## tyrosine--tRNA ligase (Tc00.1047053509937.180), Trypanosoma cruzi [Q4DSP6]

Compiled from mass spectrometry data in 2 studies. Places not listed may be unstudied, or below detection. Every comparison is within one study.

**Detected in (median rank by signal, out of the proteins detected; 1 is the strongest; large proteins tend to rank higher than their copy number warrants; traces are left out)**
- epimastigotes — no. 1600 of 7500 (1 study)
- cultured cells — no. 1300 of 1900 (1 study)
- amastigotes — no. 2100 of 4700 (1 study)
- trypomastigotes — no. 2100 of 3400 (1 study)